## MDN1 – Midasin in Saccharomyces cerevisiae

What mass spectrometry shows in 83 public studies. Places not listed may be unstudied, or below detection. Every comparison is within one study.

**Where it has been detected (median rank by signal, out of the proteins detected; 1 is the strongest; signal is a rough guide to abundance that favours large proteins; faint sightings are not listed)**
* cultured cells | no. 690 of 3200 (69 studies, middle half 390 to 1200)
* meiotic cells | no. 1500 of 2600 (1 study)

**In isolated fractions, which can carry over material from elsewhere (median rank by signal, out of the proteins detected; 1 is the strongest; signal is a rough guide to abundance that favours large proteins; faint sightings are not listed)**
* cultured cells, carbonate-washed membranes | no. 25 of 2900 (1 study)
* cultured cells, ribosomes | no. 44 of 1900 (1 study)
* cultured cells, nucleus | no. 69 of 3400 (1 study)
* cultured cells, ER membranes, Elo3 immunoisolation | no. 61 of 2100 (1 study)
* cultured cells, crude membranes | no. 82 of 3500 (1 study)
* cultured cells, chromatin | no. 150 of 4300 (2 studies, 73 to 220)
* cultured cells, ER membranes, Rtn1 immunoisolation | no. 160 of 1600 (1 study)
* cultured cells, insoluble fraction | no. 340 of 3000 (2 studies, 150 to 530)
* cultured cells, vacuoles | no. 270 of 1200 (2 studies, 230 to 310)
* cultured cells, vacuolar membrane | no. 430 of 2600 (1 study)
* cultured cells, soluble fraction | no. 570 of 2700 (1 study)
* cultured cells, 78,000 g pellet | no. 630 of 2800 (1 study)

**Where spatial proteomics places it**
* nucleus | yeast cells

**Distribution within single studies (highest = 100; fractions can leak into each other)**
* fractions of cultured cells: carbonate-washed membranes 100, ER membranes, Rtn1 immunoisolation 85, crude membranes 52, whole 46
* fractions of cultured cells: 78,000 g pellet 100, cytosol 75, 1,000 g pellet 73, 3,000 g pellet 60, down to 6,000 g pellet 47

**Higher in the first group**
* 37 °C for 30 min then recovery at 25 °C vs 25 °C — soluble fraction of Saccharomyces cerevisiae cultures — 2-fold (n=3)
* 0.45 mM H2O2 (15 min) vs untreated, monosome fraction — sucrose gradient fractions of formaldehyde-crosslinked cytoplasmic extracts from Saccharomyces cerevisiae BY4741 cells — 6.4-fold (n=4)
* 10 mM 3-AT (15 min) vs untreated, monosome fraction — sucrose gradient fractions of formaldehyde-crosslinked cytoplasmic extracts from Saccharomyces cerevisiae BY4741 cells — 3.7-fold (n=4)
* 2 h recovery vs YPE growth, wild type — Saccharomyces cerevisiae cells — 1.9-fold (n=3)
* ubc4 deletion vs wild type — exponentially growing Saccharomyces cerevisiae W303 cells in YEPD medium at 25 °C — 1.3-fold (n=3)

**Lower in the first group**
* tunicamycin (4 h) vs untreated — wild-type Saccharomyces cerevisiae cells grown in SCD medium — 1.6-fold (n=4)
* nitrogen limitation (C/N 30) vs carbon limitation — Saccharomyces cerevisiae chemostat cultures at dilution rate 0.2 per hour — 1.5-fold (n=2)
* nitrogen limitation (C/N 50) vs carbon limitation — Saccharomyces cerevisiae chemostat cultures at dilution rate 0.2 per hour — 1.6-fold (n=2)
* nitrogen limitation (C/N 115) vs carbon limitation — Saccharomyces cerevisiae chemostat cultures at dilution rate 0.2 per hour — 1.7-fold (n=2)
* NatB catalytic subunit (naa20) knockout vs wild type, both in synthetic complete medium at 30 °C — BY4741 yeast cells — 2-fold (n=4)
* tryptophan-lacking vs tryptophan-containing medium, both in hydroxyurea — ymr1∆ inp53∆ mutant Saccharomyces cerevisiae cells — 2.3-fold (n=3)
* 37 °C for 60 min vs 25 °C, wild type — Saccharomyces cerevisiae cells — 2.2-fold (n=3)
* 2 ug/ml tunicamycin (3 h) vs untreated — whole-cell homogenate of Saccharomyces cerevisiae (strain SSY122) cells grown in SCD medium — 1.6-fold (n=3)
* ethanol vs glucose as carbon source, wild type — Saccharomyces cerevisiae cells — 1.7-fold (n=4)

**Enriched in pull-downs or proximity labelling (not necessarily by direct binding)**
* Dhh1-TAP pull-down vs total extract — TAP-tag purifications from Saccharomyces cerevisiae cells vs total protein extract of Saccharomyces cerevisiae cells — 7.4-fold (n=3)
* Pab1-TAP pull-down vs total extract — TAP-tag purifications from Saccharomyces cerevisiae cells vs total protein extract of Saccharomyces cerevisiae cells — 4.5-fold (n=3)
* Mcm4-GFP pull-down vs untagged control, both untreated — GFP-trap pull-downs from Saccharomyces cerevisiae W303 cells — 3.5-fold (n=4)
* Stm1 pull-down vs GFP control pull-down — anti-c-Myc pull-downs from Saccharomyces cerevisiae cells treated with cycloheximide — quantified only in Stm1 full-length (n=3)
* Stm1 deltaIDR pull-down vs GFP control pull-down — anti-c-Myc pull-downs from Saccharomyces cerevisiae cells treated with cycloheximide — quantified only in Stm1 deltaIDR (n=3)
* ALFA-tagged Lcb1 lacking transmembrane helix 1 pull-down vs untagged control pull-down — anti-ALFA pull-downs from Saccharomyces cerevisiae cells — 2.2-fold (n=3)

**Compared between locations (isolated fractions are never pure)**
* Elo3-isolated ER membranes vs whole cell lysate — Saccharomyces cerevisiae cells expressing Elo3 bait grown in SCD complete medium — 2.7-fold higher (n=3)
* Rtn1-isolated ER membranes vs whole cell lysate — Saccharomyces cerevisiae cells expressing Rtn1 bait grown in SCD complete medium — 2.7-fold higher (n=3)

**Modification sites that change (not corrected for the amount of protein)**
* S1507 phosphorylation (Q12019): nitrogen starvation vs exponential growth, wild type — Saccharomyces cerevisiae wild-type cells grown in synthetic dextrose complete medium — 1.6-fold lower (n=6)
* S4555 phosphorylation (Q12019): starvation vs exponential growth — Saccharomyces cerevisiae BY4741 cells — 6.8-fold lower (n=2)